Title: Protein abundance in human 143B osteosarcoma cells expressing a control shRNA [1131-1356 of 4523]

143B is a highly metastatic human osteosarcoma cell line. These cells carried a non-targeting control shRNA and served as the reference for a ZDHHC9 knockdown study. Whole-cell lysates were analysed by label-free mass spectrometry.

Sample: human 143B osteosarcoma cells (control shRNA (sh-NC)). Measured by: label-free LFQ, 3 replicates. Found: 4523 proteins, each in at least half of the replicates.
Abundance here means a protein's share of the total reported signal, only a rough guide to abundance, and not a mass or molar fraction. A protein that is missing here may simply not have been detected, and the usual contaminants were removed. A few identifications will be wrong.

Rank	Gene name	Protein name	Share (ppm)
1131	PFDN2	Prefoldin subunit 2	170
1132	NDUFA2	NADH dehydrogenase [ubiquinone] 1 alpha subcomplex subunit 2	170
1133	KLC1	Kinesin light chain 1	170
1134	CELF1	CUGBP Elav-like family member 1	170
1135	ARGLU1	Arginine and glutamate-rich protein 1	170
1136	MCTS1/MCTS2	Malignant T-cell-amplified sequence 1	170
1137	PAPOLA	Poly(A) polymerase alpha	170
1138	UTP18	U3 small nucleolar RNA-associated protein 18 homolog	170
1139	IPO9	Importin-9	170
1140	GGCT	Gamma-glutamylcyclotransferase	170
1141	DAD1	Dolichyl-diphosphooligosaccharide--protein glycosyltransferase subunit DAD1	170
1142	RRS1	Ribosome biogenesis regulatory protein homolog	160
1143	TPM1	Tropomyosin alpha-1 chain	160
1144	CIAPIN1	Anamorsin	160
1145	UBTF	Nucleolar transcription factor 1	160
1146	TJP2	Tight junction protein 2	160
1147	UBE2E3	Ubiquitin-conjugating enzyme E2 E3	160
1148	ZNF207	BUB3-interacting and GLEBS motif-containing protein ZNF207	160
1149	LRRC47	Leucine-rich repeat-containing protein 47	160
1150	MTREX	Exosome RNA helicase MTR4	160
1151	NDUFA11	NADH dehydrogenase [ubiquinone] 1 alpha subcomplex subunit 11	160
1152	PHKG2	Phosphorylase b kinase gamma catalytic chain, liver/testis isoform	160
1153	PRPF3	U4/U6 small nuclear ribonucleoprotein Prp3	160
1154	P4HA1	Prolyl 4-hydroxylase subunit alpha-1	160
1155	MRTO4	mRNA turnover protein 4 homolog	160
1156	DDX18	ATP-dependent RNA helicase DDX18	160
1157	LARS1	Leucine--tRNA ligase, cytoplasmic	160
1158	UBR5	E3 ubiquitin-protein ligase UBR5	160
1159	MRPL38	Large ribosomal subunit protein mL38	160
1160	MRPL30	Large ribosomal subunit protein uL30m	160
1161	GOLGB1	Golgin subfamily B member 1	160
1162	PDCD5	Programmed cell death protein 5	160
1163	ALDH18A1	Delta-1-pyrroline-5-carboxylate synthase	160
1164	TWF1	Twinfilin-1	160
1165	PRPF40A	Pre-mRNA-processing factor 40 homolog A	160
1166	PRDX4	Peroxiredoxin-4	160
1167	LYPLA1	Acyl-protein thioesterase 1	160
1168	FTH1	Ferritin heavy chain	160
1169	ZYX	Zyxin	160
1170	POLR2E	DNA-directed RNA polymerases I, II, and III subunit RPABC1	160
1171	PSME3	Proteasome activator complex subunit 3	160
1172	SUCLA2	Succinate--CoA ligase [ADP-forming] subunit beta, mitochondrial	160
1173	ERP44	Endoplasmic reticulum resident protein 44	160
1174	HNRNPH2	Heterogeneous nuclear ribonucleoprotein H2	160
1175	NEK7	Serine/threonine-protein kinase Nek7	160
1176	SLK	STE20-like serine/threonine-protein kinase	160
1177	PPAT	Amidophosphoribosyltransferase	160
1178	TFCP2	Alpha-globin transcription factor CP2	160
1179	PPID	Peptidyl-prolyl cis-trans isomerase D	160
1180	DHX30	ATP-dependent RNA helicase DHX30	160
1181	RCN1	Reticulocalbin-1	160
1182	MARCKS	Myristoylated alanine-rich C-kinase substrate	160
1183	PPM1G	Protein phosphatase 1G	160
1184	RAB14	Ras-related protein Rab-14	160
1185	ITGA3	Integrin alpha-3	160
1186	NUP98	Nuclear pore complex protein Nup98-Nup96	160
1187	P3H1	Prolyl 3-hydroxylase 1	160
1188	LGALS3	Galectin-3	160
1189	HTATSF1	17S U2 SnRNP complex component HTATSF1	160
1190	CBS	Cystathionine beta-synthase	160
1191	FAM241A	Uncharacterized protein FAM241A	160
1192	NADK2	NAD kinase 2, mitochondrial	160
1193	PPWD1	Peptidylprolyl isomerase domain and WD repeat-containing protein 1	160
1194	BTF3L4	Transcription factor BTF3 homolog 4	160
1195	CCAR1	Cell division cycle and apoptosis regulator protein 1	160
1196	HUWE1	E3 ubiquitin-protein ligase HUWE1	160
1197	GEMIN5	Gem-associated protein 5	160
1198	EHD4	EH domain-containing protein 4	160
1199	GLRX5	Glutaredoxin-related protein 5, mitochondrial	160
1200	SPATS2L	SPATS2-like protein	160
1201	CDC5L	Cell division cycle 5-like protein	150
1202	MACROH2A2	Core histone macro-H2A.2	150
1203	CHMP4B	Charged multivesicular body protein 4b	150
1204	PGAM5	Serine/threonine-protein phosphatase PGAM5, mitochondrial	150
1205	TRMT112	Multifunctional methyltransferase subunit TRM112-like protein	150
1206	RDH14	Retinol dehydrogenase 14	150
1207	PDCD11	Protein RRP5 homolog	150
1208	NDUFV2	NADH dehydrogenase [ubiquinone] flavoprotein 2, mitochondrial	150
1209	JPT2	Jupiter microtubule associated homolog 2	150
1210	SF1	Splicing factor 1	150
1211	EEF1A2	Elongation factor 1-alpha 2	150
1212	MSANTD2	Myb/SANT-like DNA-binding domain-containing protein 2	150
1213	COPS5	COP9 signalosome complex subunit 5	150
1214	NCAPD2	Condensin complex subunit 1	150
1215	PPA2	Inorganic pyrophosphatase 2, mitochondrial	150
1216	IGF2BP2	Insulin-like growth factor 2 mRNA-binding protein 2	150
1217	RAB2A	Ras-related protein Rab-2A	150
1218	PABPN1	Polyadenylate-binding protein 2	150
1219	ARL6IP5	PRA1 family protein 3	150
1220	SMC1A	Structural maintenance of chromosomes protein 1A	150
1221	IDH1	Isocitrate dehydrogenase [NADP] cytoplasmic	150
1222	MICAL3	[F-actin]-monooxygenase MICAL3	150
1223	MYCBP	c-Myc-binding protein	150
1224	SUCLG1	Succinate--CoA ligase [ADP/GDP-forming] subunit alpha, mitochondrial	150
1225	CARHSP1	Calcium-regulated heat-stable protein 1	150
1226	MRPS22	Small ribosomal subunit protein mS22	150
1227	MBNL1/MBNL2	Muscleblind-like protein 1	150
1228	LUC7L	Putative RNA-binding protein Luc7-like 1	150
1229	UGP2	UTP--glucose-1-phosphate uridylyltransferase	150
1230	PIN4	Peptidyl-prolyl cis-trans isomerase NIMA-interacting 4	150
1231	CMSS1	Protein CMSS1	150
1232	ZGPAT	Zinc finger CCCH-type with G patch domain-containing protein	150
1233	UBASH3B	Ubiquitin-associated and SH3 domain-containing protein B	150
1234	NCAPH	Condensin complex subunit 2	150
1235	HARS1	Histidine--tRNA ligase, cytoplasmic	150
1236	VPS35	Vacuolar protein sorting-associated protein 35	150
1237	OPA1	Dynamin-like GTPase OPA1, mitochondrial	150
1238	COX5A	Cytochrome c oxidase subunit 5A, mitochondrial	150
1239	SSR4	Translocon-associated protein subunit delta	150
1240	THEM6	Protein THEM6	150
1241	SH3GL1	Endophilin-A2	150
1242	PPP3CA	Protein phosphatase 3 catalytic subunit alpha	150
1243	LAMP1	Lysosome-associated membrane glycoprotein 1	150
1244	ZNF638	Zinc finger protein 638	150
1245	PRPSAP2	Phosphoribosyl pyrophosphate synthase-associated protein 2	150
1246	MAPK1	Mitogen-activated protein kinase 1	150
1247	CSTF3	Cleavage stimulation factor subunit 3	150
1248	NUDCD1	NudC domain-containing protein 1	150
1249	EIF4E	Eukaryotic translation initiation factor 4E	150
1250	GNAQ	Guanine nucleotide-binding protein G(q) subunit alpha	150
1251	PDS5B	Sister chromatid cohesion protein PDS5 homolog B	150
1252	UQCC2	Ubiquinol-cytochrome c reductase complex assembly factor 2	150
1253	NUP43	Nucleoporin Nup43	150
1254	ISOC1	Isochorismatase domain-containing protein 1	150
1255	NHERF1	Na(+)/H(+) exchange regulatory cofactor NHE-RF1	150
1256	MESD	LRP chaperone MESD	150
1257	ZC3HAV1L	Zinc finger CCCH-type antiviral protein 1-like	150
1258	SLC38A2	Sodium-coupled neutral amino acid symporter 2	150
1259	RBM17	Splicing factor 45	150
1260	SGTA	Small glutamine-rich tetratricopeptide repeat-containing protein alpha	150
1261	NUP133	Nuclear pore complex protein Nup133	150
1262	PBK	Lymphokine-activated killer T-cell-originated protein kinase	150
1263	FAM98B	Protein FAM98B	150
1264	DBNL	Drebrin-like protein	150
1265	FKBP3	Peptidyl-prolyl cis-trans isomerase FKBP3	150
1266	UPF1	Regulator of nonsense transcripts 1	150
1267	STT3A	Dolichyl-diphosphooligosaccharide--protein glycosyltransferase subunit STT3A	150
1268	CYFIP1	Cytoplasmic FMR1-interacting protein 1	150
1269	TBL2	Transducin beta-like protein 2	150
1270	CTSD	Cathepsin D	150
1271	STAT1	Signal transducer and activator of transcription 1-alpha/beta	140
1272	JPT1	Jupiter microtubule associated homolog 1	140
1273	MAP2K2	Dual specificity mitogen-activated protein kinase kinase 2	140
1274	RAB8A	Ras-related protein Rab-8A	140
1275	PAFAH1B1	Platelet-activating factor acetylhydrolase IB subunit beta	140
1276	DNAJC13	DnaJ homolog subfamily C member 13	140
1277	GBE1	1,4-alpha-glucan-branching enzyme	140
1278	PFKL	ATP-dependent 6-phosphofructokinase, liver type	140
1279	DDX42	ATP-dependent RNA helicase DDX42	140
1280	ATP6V1A	V-type proton ATPase catalytic subunit A	140
1281	MTCH2	Mitochondrial carrier homolog 2	140
1282	COLGALT1	Procollagen galactosyltransferase 1	140
1283	COPZ1	Coatomer subunit zeta-1	140
1284	CBX1	Chromobox protein homolog 1	140
1285	RLIG1	RNA ligase 1	140
1286	MRPS16	Small ribosomal subunit protein bS16m	140
1287	UBXN1	UBX domain-containing protein 1	140
1288	IPO11	Importin-11	140
1289	SNRNP40	U5 small nuclear ribonucleoprotein 40 kDa protein	140
1290	OCIAD2	OCIA domain-containing protein 2	140
1291	PSME2	Proteasome activator complex subunit 2	140
1292	LARP1	La-related protein 1	140
1293	MYCBP2	E3 ubiquitin-protein ligase MYCBP2	140
1294	CIAO2B	Cytosolic iron-sulfur assembly component 2B	140
1295	TIMM13	Mitochondrial import inner membrane translocase subunit Tim13	140
1296	DDX19A/DDX19B	ATP-dependent RNA helicase DDX19A	140
1297	TP53RK	EKC/KEOPS complex subunit TP53RK	140
1298	VBP1	Prefoldin subunit 3	140
1299	PCID2	PCI domain-containing protein 2	140
1300	VPS26A	Vacuolar protein sorting-associated protein 26A	140
1301	PCBD1	Pterin-4-alpha-carbinolamine dehydratase	140
1302	CLASP2	CLIP-associating protein 2	140
1303	CZIB	CXXC motif containing zinc binding protein	140
1304	STAU1	Double-stranded RNA-binding protein Staufen homolog 1	140
1305	PSMB3	Proteasome subunit beta type-3	140
1306	M6PR	Cation-dependent mannose-6-phosphate receptor	140
1307	TLK1	Serine/threonine-protein kinase tousled-like 1	140
1308	RPS15	Small ribosomal subunit protein uS19	140
1309	SF3B4	Splicing factor 3B subunit 4	140
1310	ME2	NAD-dependent malic enzyme, mitochondrial	140
1311	WARS2	Tryptophan--tRNA ligase, mitochondrial	140
1312	YTHDF2	YTH domain-containing family protein 2	140
1313	THOP1	Thimet oligopeptidase	140
1314	THADA	tRNA (32-2'-O)-methyltransferase regulator THADA	140
1315	COPE	Coatomer subunit epsilon	140
1316	RPAP3	RNA polymerase II-associated protein 3	140
1317	HPDL	4-hydroxyphenylpyruvate dioxygenase-like protein	140
1318	USP7	Ubiquitin carboxyl-terminal hydrolase 7	140
1319	BAZ1A	Bromodomain adjacent to zinc finger domain protein 1A	140
1320	OGFR	Opioid growth factor receptor	140
1321	IGF2R	Cation-independent mannose-6-phosphate receptor	140
1322	EPB41L2	Band 4.1-like protein 2	140
1323	OXSR1	Serine/threonine-protein kinase OSR1	140
1324	ELAC2	Zinc phosphodiesterase ELAC protein 2	130
1325	LYAR	Cell growth-regulating nucleolar protein	130
1326	PPP1CC	Serine/threonine-protein phosphatase PP1-gamma catalytic subunit	130
1327	CHP1	Calcineurin B homologous protein 1	130
1328	MPHOSPH10	U3 small nucleolar ribonucleoprotein protein MPP10	130
1329	CTBP1	C-terminal-binding protein 1	130
1330	VASP	Vasodilator-stimulated phosphoprotein	130
1331	CLINT1	Clathrin interactor 1	130
1332	COA3	Cytochrome c oxidase assembly factor 3 homolog, mitochondrial	130
1333	NDUFB9	NADH dehydrogenase [ubiquinone] 1 beta subcomplex subunit 9	130
1334	SF3B5	Splicing factor 3B subunit 5	130
1335	DYNC1LI1	Cytoplasmic dynein 1 light intermediate chain 1	130
1336	NAT10	RNA cytidine acetyltransferase	130
1337	CKAP5	Cytoskeleton-associated protein 5	130
1338	BAG2	BAG family molecular chaperone regulator 2	130
1339	GNPDA1	Glucosamine-6-phosphate deaminase 1	130
1340	AP1M1	AP-1 complex subunit mu-1	130
1341	HERC2	E3 ubiquitin-protein ligase HERC2	130
1342	NUFIP2	FMR1-interacting protein NUFIP2	130
1343	SMS	Spermine synthase	130
1344	SERPINB6	Serpin B6	130
1345	MRPS27	Small ribosomal subunit protein mS27	130
1346	ABCF1	ATP-binding cassette sub-family F member 1	130
1347	ACIN1	Apoptotic chromatin condensation inducer in the nucleus	130
1348	PGM1	Phosphoglucomutase-1	130
1349	NCAPG	Condensin complex subunit 3	130
1350	NCBP1	Nuclear cap-binding protein subunit 1	130
1351	ELP1	Elongator complex protein 1	130
1352	SART1	U4/U6.U5 tri-snRNP-associated protein 1	130
1353	C8orf33	UPF0488 protein C8orf33	130
1354	NOC2L	Nucleolar complex protein 2 homolog	130
1355	PNKP	Bifunctional polynucleotide phosphatase/kinase	130
1356	FLII	Protein flightless-1 homolog	130